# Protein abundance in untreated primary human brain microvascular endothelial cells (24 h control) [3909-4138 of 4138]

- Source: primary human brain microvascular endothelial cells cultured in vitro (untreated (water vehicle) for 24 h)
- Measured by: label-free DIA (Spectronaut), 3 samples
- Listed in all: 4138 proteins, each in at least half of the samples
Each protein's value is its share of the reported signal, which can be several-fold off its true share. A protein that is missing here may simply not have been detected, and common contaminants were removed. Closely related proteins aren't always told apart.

| Rank | Gene name | Name | Amount (ppm) | Found in |
| --- | --- | --- | --- | --- |
| 3909 | TMEM192 | Transmembrane protein 192 | 2.7 | 2/3 |
| 3910 | PANK2 | Pantothenate kinase 2, mitochondrial | 2.7 | 2/3 |
| 3911 | KANK2 | KN motif and ankyrin repeat domain-containing protein 2 | 2.7 | 3/3 |
| 3912 | ZBTB8OS | Protein archease | 2.7 | 3/3 |
| 3913 | SNX8 | Sorting nexin-8 | 2.7 | 2/3 |
| 3914 | UBA7 | Ubiquitin-like modifier-activating enzyme 7 | 2.7 | 2/3 |
| 3915 | HELZ | Probable helicase with zinc finger domain | 2.7 | 3/3 |
| 3916 | SCYL2 | SCY1-like protein 2 | 2.7 | 3/3 |
| 3917 | RPP14 | Ribonuclease P protein subunit p14 | 2.7 | 3/3 |
| 3918 | TAF10 | Transcription initiation factor TFIID subunit 10 | 2.7 | 3/3 |
| 3919 | CHD1L | Chromodomain-helicase-DNA-binding protein 1-like | 2.6 | 3/3 |
| 3920 | COMMD1 | COMM domain-containing protein 1 | 2.6 | 2/3 |
| 3921 | TKFC | Triokinase/FMN cyclase | 2.6 | 3/3 |
| 3922 | GRAMD1A | Protein Aster-A | 2.6 | 2/3 |
| 3923 | TMEM161A | Transmembrane protein 161A | 2.6 | 3/3 |
| 3924 | ALG11 | GDP-Man:Man(3)GlcNAc(2)-PP-Dol alpha-1,2-mannosyltransferase | 2.6 | 3/3 |
| 3925 | MARK2 | Serine/threonine-protein kinase MARK2 | 2.6 | 3/3 |
| 3926 | EIF4E2 | Eukaryotic translation initiation factor 4E type 2 | 2.6 | 3/3 |
| 3927 | ANKRD50 | Ankyrin repeat domain-containing protein 50 | 2.6 | 3/3 |
| 3928 | MED24 | Mediator of RNA polymerase II transcription subunit 24 | 2.6 | 3/3 |
| 3929 | TRIM5 | Tripartite motif-containing protein 5 | 2.6 | 3/3 |
| 3930 | GSTT1 | Glutathione S-transferase theta-1 | 2.6 | 3/3 |
| 3931 | OLFML3 | Olfactomedin-like protein 3 | 2.6 | 3/3 |
| 3932 | WASF1 | Actin-binding protein WASF1 | 2.5 | 2/3 |
| 3933 | MCAT | Malonyl-CoA-acyl carrier protein transacylase, mitochondrial | 2.5 | 2/3 |
| 3934 | RICTOR | Rapamycin-insensitive companion of mTOR | 2.5 | 2/3 |
| 3935 | KIRREL1 | Kin of IRRE-like protein 1 | 2.5 | 2/3 |
| 3936 | ACY1 | Aminoacylase-1 | 2.5 | 3/3 |
| 3937 | TIMM23/TIMM23B | Mitochondrial import inner membrane translocase subunit Tim23 | 2.5 | 2/3 |
| 3938 | CHAF1B | Chromatin assembly factor 1 subunit B | 2.5 | 2/3 |
| 3939 | TSC2 | Tuberin | 2.5 | 2/3 |
| 3940 | NEDD1 | Protein NEDD1 | 2.5 | 3/3 |
| 3941 | MRPL10 | Large ribosomal subunit protein uL10m | 2.5 | 2/3 |
| 3942 | TPRKB | EKC/KEOPS complex subunit TPRKB | 2.4 | 3/3 |
| 3943 | POLR2J/POLR2J2/POLR2J3 | DNA-directed RNA polymerase II subunit RPB11-a | 2.4 | 3/3 |
| 3944 | PSTPIP2 | Proline-serine-threonine phosphatase-interacting protein 2 | 2.4 | 3/3 |
| 3945 | FCSK | L-fucose kinase | 2.4 | 2/3 |
| 3946 | RABGAP1L | Rab GTPase-activating protein 1-like | 2.4 | 3/3 |
| 3947 | PRKCA | Protein kinase C alpha type | 2.4 | 2/3 |
| 3948 | GOLPH3 | Golgi phosphoprotein 3 | 2.4 | 2/3 |
| 3949 | CBLB | E3 ubiquitin-protein ligase CBL-B | 2.4 | 2/3 |
| 3950 | MTG1 | Mitochondrial ribosome-associated GTPase 1 | 2.4 | 2/3 |
| 3951 | PI4KA | Phosphatidylinositol 4-kinase alpha | 2.4 | 2/3 |
| 3952 | PPIP5K2 | Inositol hexakisphosphate and diphosphoinositol-pentakisphosphate kinase 2 | 2.3 | 2/3 |
| 3953 | CSTF2T | Cleavage stimulation factor subunit 2 tau variant | 2.3 | 3/3 |
| 3954 | ODR4 | Protein odr-4 homolog | 2.3 | 3/3 |
| 3955 | ULK3 | Serine/threonine-protein kinase ULK3 | 2.3 | 2/3 |
| 3956 | URB1 | Nucleolar pre-ribosomal-associated protein 1 | 2.3 | 3/3 |
| 3957 | ATP6V0A2 | V-type proton ATPase 116 kDa subunit a 2 | 2.3 | 3/3 |
| 3958 | SPATA20 | Spermatogenesis-associated protein 20 | 2.3 | 3/3 |
| 3959 | GLMP | Glycosylated lysosomal membrane protein | 2.3 | 2/3 |
| 3960 | CANT1 | Soluble calcium-activated nucleotidase 1 | 2.3 | 3/3 |
| 3961 | TRIM26 | Tripartite motif-containing protein 26 | 2.3 | 3/3 |
| 3962 | ALKBH5 | RNA demethylase ALKBH5 | 2.2 | 3/3 |
| 3963 | FAM91A1 | Protein FAM91A1 | 2.2 | 2/3 |
| 3964 | AKAP8L | A-kinase anchor protein 8-like | 2.2 | 3/3 |
| 3965 | ABCC4 | ATP-binding cassette sub-family C member 4 | 2.2 | 3/3 |
| 3966 | COL12A1 | Collagen alpha-1(XII) chain | 2.2 | 2/3 |
| 3967 | CORO1A | Coronin-1A | 2.2 | 3/3 |
| 3968 | FANCA | Fanconi anemia group A protein | 2.2 | 3/3 |
| 3969 | NGDN | Neuroguidin | 2.2 | 2/3 |
| 3970 | SMYD5 | Protein-lysine N-trimethyltransferase SMYD5 | 2.2 | 2/3 |
| 3971 | PALS1 | Protein PALS1 | 2.2 | 3/3 |
| 3972 | MORC3 | MORC family CW-type zinc finger protein 3 | 2.2 | 3/3 |
| 3973 | RNASEH2C | Ribonuclease H2 subunit C | 2.2 | 2/3 |
| 3974 | NCOA7 | Nuclear receptor coactivator 7 | 2.2 | 3/3 |
| 3975 | PRRC2B | Protein PRRC2B | 2.1 | 3/3 |
| 3976 | PTK7 | Inactive tyrosine-protein kinase 7 | 2.1 | 3/3 |
| 3977 | ARID2 | AT-rich interactive domain-containing protein 2 | 2.1 | 3/3 |
| 3978 | COMMD5 | COMM domain-containing protein 5 | 2.1 | 3/3 |
| 3979 | DHPS | Deoxyhypusine synthase | 2.1 | 3/3 |
| 3980 | METTL2B | tRNA N(3)-cytidine methyltransferase METTL2B | 2.1 | 2/3 |
| 3981 | SP1 | Transcription factor Sp1 | 2.1 | 3/3 |
| 3982 | SAMD9 | Sterile alpha motif domain-containing protein 9 | 2.1 | 3/3 |
| 3983 | QSOX1 | Sulfhydryl oxidase 1 | 2.1 | 2/3 |
| 3984 | FYN | Tyrosine-protein kinase Fyn | 2.1 | 2/3 |
| 3985 | RBM5 | RNA-binding protein 5 | 2 | 2/3 |
| 3986 | LACTB2 | Endoribonuclease LACTB2 | 2 | 3/3 |
| 3987 | GLCE | D-glucuronyl C5-epimerase | 2 | 3/3 |
| 3988 | BRIX1 | Ribosome biogenesis protein BRX1 homolog | 2 | 3/3 |
| 3989 | ATF2 | Cyclic AMP-dependent transcription factor ATF-2 | 2 | 2/3 |
| 3990 | ABCA3 | Phospholipid-transporting ATPase ABCA3 | 2 | 2/3 |
| 3991 | AGO1 | Protein argonaute-1 | 2 | 2/3 |
| 3992 | MMAA | Methylmalonic aciduria type A protein, mitochondrial | 2 | 3/3 |
| 3993 | ENDOG | Endonuclease G, mitochondrial | 2 | 3/3 |
| 3994 | FLCN | Folliculin | 2 | 2/3 |
| 3995 | TRIM56 | E3 ubiquitin-protein ligase TRIM56 | 2 | 3/3 |
| 3996 | ELP5 | Elongator complex protein 5 | 2 | 2/3 |
| 3997 | ZC3H13 | Zinc finger CCCH domain-containing protein 13 | 1.9 | 3/3 |
| 3998 | PIGG | GPI ethanolamine phosphate transferase 2, catalytic subunit | 1.9 | 3/3 |
| 3999 | THADA | tRNA (32-2'-O)-methyltransferase regulator THADA | 1.9 | 3/3 |
| 4000 | CRTC1 | CREB-regulated transcription coactivator 1 | 1.9 | 3/3 |
| 4001 | ATRN | Attractin | 1.9 | 3/3 |
| 4002 | CCNDBP1 | Cyclin-D1-binding protein 1 | 1.9 | 3/3 |
| 4003 | USP11 | Ubiquitin carboxyl-terminal hydrolase 11 | 1.9 | 3/3 |
| 4004 | PPP2R5A | Serine/threonine-protein phosphatase 2A 56 kDa regulatory subunit alpha isoform | 1.9 | 2/3 |
| 4005 | GSTM1/GSTM4 | Glutathione S-transferase Mu 1 | 1.9 | 3/3 |
| 4006 | CNTNAP3B/CNTNAP3 | Contactin-associated protein-like 3B | 1.9 | 2/3 |
| 4007 | Mgu | Uroporphyrinogen-III synthase | 1.9 | 2/3 |
| 4008 | TXLNG | Gamma-taxilin | 1.9 | 2/3 |
| 4009 | MTMR14 | Phosphatidylinositol-3,5-bisphosphate 3-phosphatase MTMR14 | 1.9 | 2/3 |
| 4010 | IFT74 | Intraflagellar transport protein 74 homolog | 1.9 | 3/3 |
| 4011 | MED1 | Mediator of RNA polymerase II transcription subunit 1 | 1.9 | 3/3 |
| 4012 | ID3 | DNA-binding protein inhibitor ID-3 | 1.8 | 3/3 |
| 4013 | DNAAF10 | Dynein axonemal assembly factor 10 | 1.8 | 2/3 |
| 4014 | DNA2 | DNA replication ATP-dependent helicase/nuclease DNA2 | 1.8 | 3/3 |
| 4015 | SLC35E1 | Solute carrier family 35 member E1 | 1.8 | 3/3 |
| 4016 | DGUOK | Deoxyguanosine kinase, mitochondrial | 1.8 | 2/3 |
| 4017 | MPHOSPH8 | M-phase phosphoprotein 8 | 1.8 | 3/3 |
| 4018 | CAB39 | Calcium-binding protein 39 | 1.8 | 2/3 |
| 4019 | LIMK2 | LIM domain kinase 2 | 1.8 | 3/3 |
| 4020 | AVL9 | Late secretory pathway protein AVL9 homolog | 1.8 | 2/3 |
| 4021 | INTS6 | Integrator complex subunit 6 | 1.8 | 3/3 |
| 4022 | GGPS1 | Geranylgeranyl pyrophosphate synthase | 1.8 | 3/3 |
| 4023 | PBRM1 | Protein polybromo-1 | 1.8 | 2/3 |
| 4024 | COL5A1 | Collagen alpha-1(V) chain | 1.8 | 2/3 |
| 4025 | RBCK1 | RanBP-type and C3HC4-type zinc finger-containing protein 1 | 1.7 | 2/3 |
| 4026 | RIN1 | Ras and Rab interactor 1 | 1.7 | 3/3 |
| 4027 | SUOX | Sulfite oxidase, mitochondrial | 1.7 | 3/3 |
| 4028 | USP12/USP46 | Ubiquitin carboxyl-terminal hydrolase 12 | 1.7 | 2/3 |
| 4029 | AKT2 | RAC-beta serine/threonine-protein kinase | 1.7 | 2/3 |
| 4030 | TMEM259 | Membralin | 1.7 | 2/3 |
| 4031 | NLRX1 | NLR family member X1 | 1.7 | 3/3 |
| 4032 | DDX10 | Probable ATP-dependent RNA helicase DDX10 | 1.7 | 2/3 |
| 4033 | INPP4A | Inositol polyphosphate-4-phosphatase type I A | 1.7 | 3/3 |
| 4034 | TBCK | TBC domain-containing protein kinase-like protein | 1.7 | 2/3 |
| 4035 | RMC1 | Regulator of MON1-CCZ1 complex | 1.7 | 3/3 |
| 4036 | RAB29 | Ras-related protein Rab-7L1 | 1.7 | 2/3 |
| 4037 | SASH1 | SAM and SH3 domain-containing protein 1 | 1.7 | 2/3 |
| 4038 | UVRAG | UV radiation resistance-associated gene protein | 1.6 | 3/3 |
| 4039 | TEPSIN | AP-4 complex accessory subunit Tepsin | 1.6 | 2/3 |
| 4040 | GLT8D1 | Glycosyltransferase 8 domain-containing protein 1 | 1.6 | 3/3 |
| 4041 | DDX55 | ATP-dependent RNA helicase DDX55 | 1.6 | 3/3 |
| 4042 | DPYSL4 | Dihydropyrimidinase-related protein 4 | 1.6 | 2/3 |
| 4043 | C19orf47 | Uncharacterized protein C19orf47 | 1.6 | 2/3 |
| 4044 | TUBGCP6 | Gamma-tubulin complex component 6 | 1.6 | 3/3 |
| 4045 | SUGP2 | SURP and G-patch domain-containing protein 2 | 1.6 | 3/3 |
| 4046 | IFT25 | Intraflagellar transport protein 25 homolog | 1.6 | 2/3 |
| 4047 | COL2A1 | Collagen alpha-1(II) chain | 1.6 | 3/3 |
| 4048 | MTARC2 | Mitochondrial amidoxime reducing component 2 | 1.6 | 3/3 |
| 4049 | REL | Proto-oncogene c-Rel | 1.6 | 3/3 |
| 4050 | RBMXL1 | RNA binding motif protein, X-linked-like-1 | 1.6 | 2/3 |
| 4051 | ZWILCH | Protein zwilch homolog | 1.6 | 3/3 |
| 4052 | WWC3 | Protein WWC3 | 1.6 | 3/3 |
| 4053 | TOR2A | Torsin-2A | 1.6 | 3/3 |
| 4054 | RNF25 | E3 ubiquitin-protein ligase RNF25 | 1.6 | 2/3 |
| 4055 | LPCAT4 | Lysophospholipid acyltransferase LPCAT4 | 1.5 | 3/3 |
| 4056 | KIDINS220 | Kinase D-interacting substrate of 220 kDa | 1.5 | 3/3 |
| 4057 | GALNS | N-acetylgalactosamine-6-sulfatase | 1.5 | 2/3 |
| 4058 | F8A1 | 40-kDa huntingtin-associated protein | 1.5 | 3/3 |
| 4059 | LARP1B | La-related protein 1B | 1.5 | 3/3 |
| 4060 | MECP2 | Methyl-CpG-binding protein 2 | 1.5 | 2/3 |
| 4061 | ORC5 | Origin recognition complex subunit 5 | 1.5 | 3/3 |
| 4062 | HMCES | Abasic site processing protein HMCES | 1.5 | 3/3 |
| 4063 | PTPMT1 | Phosphatidylglycerophosphatase and protein-tyrosine phosphatase 1 | 1.5 | 3/3 |
| 4064 | NOM1 | Nucleolar MIF4G domain-containing protein 1 | 1.5 | 2/3 |
| 4065 | CAMK1 | Calcium/calmodulin-dependent protein kinase type 1 | 1.4 | 2/3 |
| 4066 | OSBPL11 | Oxysterol-binding protein-related protein 11 | 1.4 | 2/3 |
| 4067 | KIAA1191 | Putative monooxygenase p33MONOX | 1.4 | 3/3 |
| 4068 | ZNF384 | Zinc finger protein 384 | 1.4 | 2/3 |
| 4069 | ADGRG1 | Adhesion G-protein coupled receptor G1 | 1.4 | 2/3 |
| 4070 | C5orf22 | UPF0489 protein C5orf22 | 1.4 | 3/3 |
| 4071 | BECN1 | Beclin-1 | 1.4 | 2/3 |
| 4072 | CLN5 | Bis(monoacylglycero)phosphate synthase CLN5 | 1.4 | 3/3 |
| 4073 | RB1 | Retinoblastoma-associated protein | 1.4 | 2/3 |
| 4074 | PLTP | Phospholipid transfer protein | 1.4 | 2/3 |
| 4075 | CAMKK2 | Calcium/calmodulin-dependent protein kinase kinase 2 | 1.4 | 3/3 |
| 4076 | TMBIM6 | Bax inhibitor 1 | 1.3 | 3/3 |
| 4077 | TOP3B | DNA topoisomerase 3-beta-1 | 1.3 | 2/3 |
| 4078 | DMAC2L | ATP synthase subunit s, mitochondrial | 1.3 | 3/3 |
| 4079 | RIOK2 | Serine/threonine-protein kinase RIO2 | 1.3 | 2/3 |
| 4080 | ITPRIP | Inositol 1,4,5-trisphosphate receptor-interacting protein | 1.3 | 3/3 |
| 4081 | LTN1 | E3 ubiquitin-protein ligase listerin | 1.3 | 2/3 |
| 4082 | SLC25A40 | Mitochondrial glutathione transporter SLC25A40 | 1.3 | 3/3 |
| 4083 | PSMG4 | Proteasome assembly chaperone 4 | 1.3 | 2/3 |
| 4084 | BAZ1A | Bromodomain adjacent to zinc finger domain protein 1A | 1.3 | 2/3 |
| 4085 | FYTTD1 | UAP56-interacting factor | 1.3 | 2/3 |
| 4086 | ASRGL1 | Isoaspartyl peptidase/L-asparaginase | 1.3 | 3/3 |
| 4087 | MAN2C1 | Alpha-mannosidase 2C1 | 1.2 | 2/3 |
| 4088 | SIGLEC10 | Sialic acid-binding Ig-like lectin 10 | 1.2 | 3/3 |
| 4089 | MBD3 | Methyl-CpG-binding domain protein 3 | 1.2 | 3/3 |
| 4090 | CPNE8 | Copine-8 | 1.1 | 2/3 |
| 4091 | BDH1 | D-beta-hydroxybutyrate dehydrogenase, mitochondrial | 1.1 | 3/3 |
| 4092 | FBXL20 | F-box/LRR-repeat protein 20 | 1.1 | 2/3 |
| 4093 | IBA57 | Iron-sulfur cluster assembly factor IBA57, mitochondrial | 1.1 | 2/3 |
| 4094 | SCOC | Short coiled-coil protein | 1.1 | 2/3 |
| 4095 | ITM2B | Integral membrane protein 2B | 1.1 | 3/3 |
| 4096 | SUGP1 | SURP and G-patch domain-containing protein 1 | 1.1 | 3/3 |
| 4097 | MIA2 | Melanoma inhibitory activity protein 2 | 1.1 | 3/3 |
| 4098 | TRIM4 | E3 ubiquitin-protein ligase TRIM4 | 1 | 2/3 |
| 4099 | ARHGAP30 | Rho GTPase-activating protein 30 | 1 | 3/3 |
| 4100 | PSMB10 | Proteasome subunit beta type-10 | 1 | 3/3 |
| 4101 | USE1 | Vesicle transport protein USE1 | 1 | 3/3 |
| 4102 | TOR3A | Torsin-3A | 1 | 2/3 |
| 4103 | BCAM | Basal cell adhesion molecule | 1 | 2/3 |
| 4104 | HINT3 | Adenosine 5'-monophosphoramidase HINT3 | 0.98 | 2/3 |
| 4105 | ZNF346 | Zinc finger protein 346 | 0.96 | 2/3 |
| 4106 | GEMIN8 | Gem-associated protein 8 | 0.93 | 3/3 |
| 4107 | NAA40 | N-alpha-acetyltransferase 40 | 0.93 | 3/3 |
| 4108 | NLRP7/NLRP2 | NACHT, LRR and PYD domains-containing protein 7 | 0.9 | 3/3 |
| 4109 | NT5C2 | Cytosolic purine 5'-nucleotidase | 0.89 | 2/3 |
| 4110 | SHFL | Shiftless antiviral inhibitor of ribosomal frameshifting protein | 0.82 | 3/3 |
| 4111 | ZC3H4 | Zinc finger CCCH domain-containing protein 4 | 0.81 | 3/3 |
| 4112 | LPGAT1 | Acyl-CoA:lysophosphatidylglycerol acyltransferase 1 | 0.8 | 3/3 |
| 4113 | PKD2 | Polycystin-2 | 0.79 | 2/3 |
| 4114 | KLHDC2 | Kelch domain-containing protein 2 | 0.79 | 3/3 |
| 4115 | GMIP | GEM-interacting protein | 0.78 | 3/3 |
| 4116 | SCAP | Sterol regulatory element-binding protein cleavage-activating protein | 0.74 | 3/3 |
| 4117 | STARD7 | StAR-related lipid transfer protein 7, mitochondrial | 0.73 | 2/3 |
| 4118 | DENND3 | DENN domain-containing protein 3 | 0.73 | 3/3 |
| 4119 | VMA22 | Vacuolar ATPase assembly protein VMA22 | 0.73 | 2/3 |
| 4120 | RAPGEF6 | Rap guanine nucleotide exchange factor 6 | 0.72 | 2/3 |
| 4121 | TRAPPC8 | Trafficking protein particle complex subunit 8 | 0.7 | 2/3 |
| 4122 | HEATR5A | HEAT repeat-containing protein 5A | 0.63 | 2/3 |
| 4123 | WDR37 | WD repeat-containing protein 37 | 0.58 | 2/3 |
| 4124 | RAPGEF2 | Rap guanine nucleotide exchange factor 2 | 0.56 | 2/3 |
| 4125 | TXNIP | Thioredoxin-interacting protein | 0.55 | 2/3 |
| 4126 | HACE1 | E3 ubiquitin-protein ligase HACE1 | 0.54 | 2/3 |
| 4127 | RCE1 | CAAX prenyl protease 2 | 0.54 | 2/3 |
| 4128 | FILIP1L | Filamin A-interacting protein 1-like | 0.53 | 2/3 |
| 4129 | SIL1 | Nucleotide exchange factor SIL1 | 0.44 | 2/3 |
| 4130 | PAXBP1 | PAX3- and PAX7-binding protein 1 | 0.41 | 2/3 |
| 4131 | MTCL1 | Microtubule cross-linking factor 1 | 0.41 | 2/3 |
| 4132 | PHF3 | PHD finger protein 3 | 0.37 | 2/3 |
| 4133 | RBM19 | Probable RNA-binding protein 19 | 0.37 | 2/3 |
| 4134 | CROT | Peroxisomal carnitine O-octanoyltransferase | 0.35 | 2/3 |
| 4135 | LYST | Lysosomal-trafficking regulator | 0.35 | 3/3 |
| 4136 | ZNF622 | Cytoplasmic 60S subunit biogenesis factor ZNF622 | 0.31 | 2/3 |
| 4137 | SYDE1 | Rho GTPase-activating protein SYDE1 | 0.26 | 3/3 |
| 4138 | DHX8 | ATP-dependent RNA helicase DHX8 | 0.048 | 2/3 |